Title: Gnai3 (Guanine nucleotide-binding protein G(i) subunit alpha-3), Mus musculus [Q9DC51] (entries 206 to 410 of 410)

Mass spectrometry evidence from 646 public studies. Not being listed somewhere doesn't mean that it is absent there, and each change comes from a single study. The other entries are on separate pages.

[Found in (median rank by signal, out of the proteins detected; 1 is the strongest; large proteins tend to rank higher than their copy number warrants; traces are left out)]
- spleen T cells — #1700 of 3300 (1 study)
- striatum — #2400 of 6100 (6 studies, 670 to 3200)
- NCU10K cells — #1800 of 3600 (1 study)
- spermatocytes — #2500 of 7000 (1 study)
- primary myoblasts — #2200 of 5000 (2 studies, 1500 to 2800)
- olfactory bulb — #2100 of 4800 (2 studies, 1900 to 2300)
- pre-B cells — #1700 of 3000 (2 studies, 1500 to 1900)
- Ba/F3 cells — #2200 of 4900 (3 studies, 890 to 2300)
- embryonic stem cells — #2200 of 5200 (20 studies, middle half 1800 to 2800)
- osteoclasts — #1800 of 3400 (1 study)
- retinal progenitor cells — #2200 of 4700 (1 study)
- forepaw — #1900 of 3500 (1 study)
- activated splenocytes — #2300 of 5000 (1 study)
- CLU177 cells — #2100 of 4100 (1 study)
- cortex — #2100 of 4200 (3 studies, 900 to 3900)
- frontal cortex — #2400 of 5400 (2 studies, 2300 to 2500)
- bone marrow monocytes — #2100 of 4100 (1 study)
- submandibular gland — #2000 of 3900 (1 study)
- mini-oocytes — #2600 of 6000 (1 study)
- fibroblasts — #2600 of 6400 (2 studies, 2600 to 2700)
- CGR8 cells — #2600 of 6000 (1 study)
- C2C12 myotubes — #2500 of 5400 (2 studies, 1000 to 3900)
- liver sinusoidal endothelial cells — #2700 of 6500 (1 study)
- muscle stem cells — #2600 of 5900 (2 studies, 2300 to 2900)
- primary hepatocytes — #2400 of 4900 (2 studies, 2000 to 2800)
- preMegE bone marrow progenitors — #2200 of 4200 (1 study)
- blastocyst — #2200 of 4200 (3 studies, 870 to 3100)
- embryo head — #2900 of 7400 (1 study)
- muscle satellite cells — #1800 of 2700 (1 study)
- cortical astrocytes — #2800 of 6500 (1 study)
- sperm — #2400 of 4700 (2 studies, 1900 to 2800)
- lymph node T cells — #2900 of 7000 (1 study)
- KPK cells — #2100 of 3700 (1 study)
- right ventricle — #2500 of 4900 (1 study)
- ventral tegmental area — #2000 of 3200 (1 study)
- hepatocytes — #2900 of 6600 (3 studies, 840 to 3500)
- pluripotent stem cells — #2900 of 7000 (1 study)
- cortical GFP-negative cells — #2200 of 3900 (2 studies, 1700 to 2800)
- left ventricle — #2600 of 5100 (2 studies, 2500 to 2600)
- colon epithelium (Mus musculus with Citrobacter rodentium) — #2900 of 6300 (1 study)
- dentate gyrus — #2200 of 3800 (2 studies, 1700 to 2700)
- round spermatids — #2900 of 6100 (2 studies, 2400 to 3400)
- N9 microglia — #2900 of 6300 (1 study)
- reprogrammed hepatocytes — #2300 of 3800 (1 study)
- forebrain — #3200 of 7600 (1 study)
- prefrontal cortex — #2900 of 6200 (3 studies, 2200 to 3300)
- skeletal muscle — #2600 of 4600 (3 studies, 1900 to 2900)
- GT1-7 cells — #2300 of 3700 (1 study)
- skin fibroblasts — #2800 of 5400 (1 study)
- lineage-negative bone marrow cells — #2400 of 4000 (1 study)
- gastruloids — #2700 of 5000 (1 study)
- diaphragm — #3000 of 6100 (1 study)
- thalamus — #3600 of 8800 (1 study)
- heart — #2900 of 5500 (7 studies, 1200 to 3700)
- fetal liver HSPCs — #2400 of 3800 (1 study)
- muscle — #2300 of 3500 (1 study)
- NSC-34 cells — #3100 of 6300 (1 study)
- preCFU-E bone marrow progenitors — #2600 of 4400 (1 study)
- Th17 cells — #2700 of 4600 (2 studies, 1400 to 4000)
- cortico-hippocampal neurons — #2500 of 3800 (1 study)
- morula — #2600 of 4300 (2 studies, 2100 to 3200)
- mixed forebrain culture — #2300 of 3300 (1 study)
- cultured hippocampal neurons — #2700 of 4400 (1 study)
- retina — #3000 of 5400 (6 studies, 1700 to 4600)
- LLC cells — #3000 of 5500 (1 study)
- sublingual gland — #2600 of 3900 (1 study)
- right atrium — #3100 of 5500 (1 study)
- ML-1 cells — #3600 of 7000 (1 study)
- LM3 cells — #3300 of 5800 (1 study)
- neural retina — #3500 of 6200 (2 studies, 3200 to 3700)
- lung fibroblasts — #3700 of 7100 (1 study)
- bEnd.3 cells — #3300 of 5300 (2 studies, 2900 to 3700)
- soleus muscle — #3200 of 4600 (2 studies, 2900 to 3400)
- MH22a cells — #3800 of 6300 (1 study)
- B16 cells — #3600 of 5600 (1 study)
- left atrium — #3600 of 5500 (1 study)
- hepatoma cells — #5200 of 8600 (1 study)
- large intestine — #4900 of 7300 (1 study)

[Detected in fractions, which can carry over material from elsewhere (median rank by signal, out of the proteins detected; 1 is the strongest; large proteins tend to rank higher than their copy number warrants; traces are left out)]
- E0771 LM2 cells, plasma membrane — #130 of 3300 (1 study)
- cultured cancer cell lines, extracellular vesicles — #95 of 1400 (1 study)
- T-cell blasts, T-cell immunological synaptosomes — #150 of 3300 (1 study)
- K7M2 cells, extracellular vesicles — #76 of 700 (1 study)
- splenic dendritic cells, plasma membrane — #130 of 1400 (1 study)
- T-cell blasts, exosomes — #200 of 3100 (1 study)
- B16-F10 cells, extracellular vesicles — #140 of 1400 (2 studies, 49 to 230)
- TKE2 cells, extracellular vesicles — #130 of 1200 (1 study)
- mesothelial cells, membranes — #300 of 6000 (1 study)
- leptotene/zygotene spermatocytes, chromatin — #180 of 1700 (1 study)
- bone marrow-derived macrophages, phagosomes — #210 of 2100 (1 study)
- frontal cortex, synaptosomes — #250 of 3000 (1 study)
- 67NR cells, extracellular vesicles — #100 of 510 (1 study)
- bone marrow, membranes — #430 of 8500 (1 study)
- MC3T3-E1 cells, matrix vesicles — #200 of 1600 (1 study)
- 4T1 cells, small extracellular vesicles — #300 of 3300 (2 studies, 120 to 460)
- 4T1 cells, big extracellular vesicles — #140 of 620 (1 study)
- B16-F1 cells, extracellular vesicles — #220 of 1500 (1 study)
- Melan-A cells, extracellular vesicles — #170 of 830 (1 study)
- hepatic stellate cells, membranes — #370 of 3900 (1 study)
- B16-F1R2 cells, extracellular vesicles — #230 of 1500 (1 study)
- brain and spinal cord, myelin — #400 of 4400 (1 study)
- striatum, synaptosomes — #550 of 7800 (1 study)
- cytotoxic T cells, extracellular vesicles — #160 of 590 (1 study)
- induced regulatory T cells, cell surface — #370 of 2400 (1 study)
- brain microvessels, microvascular fragments — #730 of 9100 (1 study)
- placenta, extracellular vesicles — #280 of 1200 (1 study)
- spleen, integral membranes — #390 of 2200 (1 study)
- dermal microvascular endothelial cells, extracellular vesicles — #490 of 3300 (1 study)
- pancreas, extracellular matrix-enriched fraction — #310 of 1200 (1 study)
- RAW264.7 cells, phagosomes — #470 of 2800 (1 study)
- small intestinal epithelial cells, membranes — #710 of 6400 (1 study)
- intestine, integral membranes — #450 of 1900 (1 study)
- brain, myelin — #410 of 1600 (1 study)
- kidney, integral membranes — #460 of 1700 (1 study)
- brain endothelial cells, extracellular vesicles — #840 of 4900 (1 study)
- urinary bladder, integral membranes — #510 of 1800 (1 study)
- lung, extracellular vesicles — #620 of 2600 (1 study)
- C2C12 cells, nucleus — #970 of 5800 (1 study)
- lung, integral membranes — #620 of 2200 (1 study)
- hippocampus, P2 membrane fraction — #730 of 2900 (1 study)
- embryonic fibroblasts, membranes — #830 of 3700 (1 study)
- brain, membranes — #900 of 3900 (3 studies, 850 to 1000)
- brain, extracellular vesicles — #770 of 2900 (2 studies, 580 to 970)
- brown adipocytes, mitochondria — #820 of 3200 (1 study)
- MH-S cells, extracellular vesicles — #1000 of 4300 (1 study)
- cortical neuron neurites, neurites — #1100 of 4500 (1 study)
- bone marrow neutrophils, neutrophil extracellular traps (Mus musculus with SFTS virus) — #1100 of 4200 (1 study)
- bone marrow, cytoplasm — #1500 of 7300 (1 study)
- bone marrow neutrophils, neutrophil extracellular traps — #1300 of 4600 (1 study)
- cerebral cortex, synaptosomes — #1700 of 8100 (1 study)
- hippocampus, synaptosomes — #1500 of 5000 (3 studies, 600 to 1600)
- gonadal white adipocytes, culture medium — #1900 of 6900 (1 study)

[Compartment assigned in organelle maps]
- plasma membrane — cortical neurons, primary neurons, kidney, liver, E14TG2a cells

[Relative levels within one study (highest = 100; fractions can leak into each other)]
- germinal vesicle oocytes 100, 1-cell embryo 60, metaphase II oocytes 54, blastocyst 52, down to 8-cell embryo 25
- right atrium 100, left atrium 65, right ventricle 38
- kidney 100, liver 52, brain 52
- lung 100, kidney 87, thymus 35, spleen 22
- MII oocytes 100, 4-cell embryo 78, late 2-cell embryo 71, 8-cell embryo 71, down to morula 42
- BV-2 cells 100, cultured microglia 64, microglia 31
- kidney 100, brain 58, liver 56
- sciatic nerve 100, paw skin 82, dorsal root ganglion 44, dorsal spinal cord 31
- fractions of 4T1 cells: small extracellular vesicles 100, large extracellular vesicles 77, 2800 g pellet 65, motile vesicles 53, down to blebbisomes 44

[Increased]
- high-fat diet vs normal chow diet [aorta arch of adult male Ldlr-/- mice]: 2.3-fold (n=5)
- CYLD-deficient vs wild-type, day 3 of reprogramming [mouse embryonic fibroblasts and early iPSC colonies during reprogramming with Yamanaka factors]: 1.8-fold (n=3)
- CYLD-deficient vs wild-type, day 4 of reprogramming [mouse embryonic fibroblasts and early iPSC colonies during reprogramming with Yamanaka factors]: 1.6-fold (n=3)
- 48 h of epiblast-like cell induction vs untreated [mouse embryonic stem cells (E14TG2a) differentiated towards epiblast-like cells]: 1.5-fold (n=4)
- 72 h of epiblast-like cell induction vs untreated [mouse embryonic stem cells (E14TG2a) differentiated towards epiblast-like cells]: 1.7-fold (n=4)
- 48 h vs 0 h [mouse embryonic stem cell-derived gastruloids]: 1.9-fold (n=3)
- day 4 neutrophils vs day 0 progenitors, control cells [neutrophils differentiated from mouse Hoxb8 cells for 4 days vs mouse Hoxb8 cell-derived progenitors, before differentiation]: 3.6-fold (n=3)
- long-acting glucagon analogue vs vehicle, chow diet [liver of mice]: 1.6-fold (n=4)
- long-acting glucagon analogue vs vehicle, wild type on high-fat diet [liver of mice]: 1.7-fold (n=4)
- E15.5 vs E14 [neocortex lysate of CD-1 mice]: 1.6-fold (n=3)
- valinomycin with oleic acid vs valinomycin alone [mouse NIH-3T3 fibroblasts]: quantified only in Valinomycin + oleic acid (n=3)
- postnatal day 5 vs day 2 [oocytes isolated from mouse ovaries]: 2.5-fold (n=6)
- postnatal day 15 vs day 10 [oocytes isolated from mouse ovaries]: 2.2-fold (n=6)
- 24 h 2D culture of primary hepatocytes vs whole liver [primary hepatocytes isolated from liver of adult male C57BL/6NTac mice and 2D-cultured vs liver of adult male C57BL/6NTac mice]: 2.3-fold (n=8)
- IFN-γ activation vs resting [phagosomes isolated from RAW264.7 mouse macrophages]: 1.8-fold (n=3)
- Mycobacterium abscessus infection vs uninfected [microvesicles isolated from culture medium of mouse RAW 264.7 macrophages]: 1.6-fold (n=3)
- round spermatids vs late diplotene spermatocytes [sorted male germ cells from mouse testis]: 1.6-fold (n=3)
- zygotene vs leptotene spermatocytes [sorted male germ cells from mouse testis]: 2-fold (n=3)
- hypoxia vs normoxia, wild type [murine T cells]: 2.4-fold (n=4)

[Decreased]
- LPS + IL-4 stimulation vs naive [primary B cells from mouse lymph nodes, activated in culture]: 1.5-fold (n=3)
- blastocyst vs full-grown oocyte [blastocysts from C57BL/6J female x PWK/PhJ male mice, cultured in vitro from 8-cell embryos vs full-grown oocytes of C57BL/6J female mice]: 3.8-fold (n=2)
- wild-type C. rodentium-attached cells (6 dpi) vs uninfected [EpCAM+ colonic epithelial cells sorted from distal colon of C57BL/6 mice]: 1.3-fold (n=3)
- Pam3CSK4 priming then transfected lipid IVa vs untreated [immortalized bone-marrow-derived macrophages from mice]: 1.7-fold (n=3)
- differentiated enterocyte-like state (Wnt inhibition with IWP-2) vs crypt-like state (Wnt stimulation with CHIR99021) [mini-gut organoids grown from mouse Lgr5+ intestinal stem cells in Matrigel]: 1.6-fold (n=3)
- differentiated (Wnt inhibition, IWP-2) vs crypt-like (Wnt stimulation, CHIR99021) [mini-gut organoids grown in Matrigel from mouse Lgr5+ intestinal stem cells]: 1.6-fold (n=3)
- unilateral ureteral obstruction vs sham operation [kidney of adult mice]: 1.7-fold (n=5)
- SEKI melanoma xenograft cachexia vs tumour-free controls, females [liver of BALB/c nude mice]: 1.4-fold (n=2)
- APP NL-G-F knock-in vs wild type, 12 months old [CD11b-positive microglia isolated from cerebrum of mice]: 1.5-fold (n=3)
- morula vs 8-cell embryo [mouse oocytes and preimplantation embryos]: 1.7-fold (n=3)
- beta-cell Vps41 knockout vs floxed control [pancreatic islets of female mice]: 1.7-fold (n=3)
- ERK inhibitor (24 h) vs DMSO [primary myoblasts isolated from mouse gastrocnemius muscle and expanded in culture]: 2.7-fold (n=3)
- early diplotene vs late pachytene spermatocytes [sorted male germ cells from mouse testis]: 2-fold (n=3)
- high-fat diet in low responders vs control diet [subcutaneous white adipose tissue of adult male C57BL/6 mice]: 1.6-fold (n=5)

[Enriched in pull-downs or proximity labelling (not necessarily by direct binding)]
- FZD4-BioID pull-down vs GFP-BioID pull-down [streptavidin pull-downs of V5-FZD4-BioID from mouse bEnd.3 brain endothelial cells vs streptavidin pull-downs of GFP-BioID from mouse bEnd.3 brain endothelial cells]: 16-fold (n=2)
- TurboID-expressing cells vs untransduced cells, both with biotin and PBS [streptavidin pull-downs of biotinylated proteins from BV-2 mouse microglia expressing TurboID alone vs streptavidin pull-downs of biotinylated proteins from untransduced BV-2 mouse microglia]: 6.2-fold (n=3)
- CD5-OST pull-down vs wild-type control pull-down, not stimulated [Strep-Tactin pull-downs from short-term expanded primary CD4+ T cells of mice]: 2.4-fold (n=3)
- CD5-OST pull-down vs wild-type control pull-down, anti-CD3 and anti-CD4 stimulation for 120 s [Strep-Tactin pull-downs from short-term expanded primary CD4+ T cells of mice]: 4-fold (n=3)
- V5-ETV1 anti-V5 pull-down vs V5 peptide-competed control [anti-V5 immunoprecipitates from mouse embryonic fibroblasts expressing V5-tagged ETV1]: 2.2-fold (n=2)
- hydroxylamine-treated vs no-hydroxylamine control, untreated cells [acyl-biotin exchange pull-downs from immortalized mouse bone marrow-derived macrophages]: 3.4-fold (n=3)
- hydroxylamine-treated vs no-hydroxylamine control, LPS-stimulated cells [acyl-biotin exchange pull-downs from immortalized mouse bone marrow-derived macrophages]: 4.4-fold (n=3)
- B2 SINE 3' fragment RNA pull-down vs biotin-only pull-down [sciatic nerve axoplasm of mice, pulled down with biotinylated RNA]: 2.4-fold (n=3)
- Anxa1-Cre APEX2 pull-down vs Cre-negative control, Lrrk2 G2019S vehicle [streptavidin pull-downs of APEX2-biotinylated proteins from the striatum of adult mice with Anxa1-Cre-targeted dopamine axons]: 9.4-fold (n=3)
- FLAG knock-in pull-down vs control pull-down [anti-FLAG pull-downs from testis of adult mice]: quantified only in FLAG knock-in (n=2)

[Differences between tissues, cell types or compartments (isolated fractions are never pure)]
- MoVes vs small EVs [extracellular vesicles from mouse 4T1 breast cancer cells]: 1.7-fold lower (n=3)
- MoVes vs large EVs [extracellular vesicles from mouse 4T1 breast cancer cells]: 1.7-fold lower (n=3)
- isolated brain endothelial cells vs full brain tissue [Mus musculus]: 1.6-fold higher (n=4)
- crypt region (Paneth cell-enriched) vs smooth muscle [laser-capture microdissected regions of mouse small intestine]: 4.7-fold higher (n=3)
- villi vs crypts, both pair-fed [Mus musculus]: 1.5-fold higher (n=7)
- kidney vs brain [Mus musculus]: 1.9-fold higher (n=2)
- kidney vs brain [Mus musculus]: 1.7-fold higher (n=2)
- lobule layer 8 vs lobule layer 1 [hepatocytes sorted by CD73 and E-cadherin from mouse liver]: 1.5-fold lower (n=5)
- lung vs liver, ZT7 [Mus musculus nuclear extract]: 4-fold higher (n=3)
- nucleus vs cytosol [mouse neural stem cells]: 1.6-fold higher (n=4)
- sorted mast cells vs total peritoneal exudate cells [Mus musculus]: 1.8-fold higher (n=6)
- right atrium vs right ventricle [heart tissue of mice]: 2.6-fold higher (n=3)
- epithelial cell-enriched fraction vs whole jejunum tissue [Mus musculus]: 1.6-fold higher (n=9)
- TIS vs parental cell lysate [Mus musculus T-cell blasts]: 29-fold higher (n=3)
- exosomes vs parental cell lysate [Mus musculus T-cell blasts]: 25-fold higher (n=3)
- TIS vs parental cell lysate [Mus musculus T-cell blasts]: 27-fold higher (n=3)
- exosomes vs parental cell lysate [Mus musculus T-cell blasts]: 20-fold higher (n=3)

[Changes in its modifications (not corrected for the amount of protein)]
- S62 phosphorylation (Q9DC51): HBSS starvation (1 h) vs fed DMEM, in ULK1-re-expressing cells [ULK1/ULK2 double knockout mouse embryonic fibroblasts]: 1.8-fold higher (n=5)
- Y61 phosphorylation (Q9DC51): wild-type ULK1 vs kinase-dead ULK1 [mouse embryonic fibroblast lysate immobilized on beads, on-bead in vitro kinase assay]: 7-fold lower (n=3)
- Y69 phosphorylation (Q9DC51): Fgfr2 lacking exon 18 overexpression vs GFP [mouse NMuMG mammary epithelial cells stably expressing the indicated construct]: quantified only in Fgfr2-dE18 (n=4)
- Y69 phosphotyrosine (Q9DC51): Fgfr2 lacking exon 18 vs full-length Fgfr2 [mouse NMuMG mammary epithelial cells stably expressing the indicated construct]: 3.7-fold higher (n=3)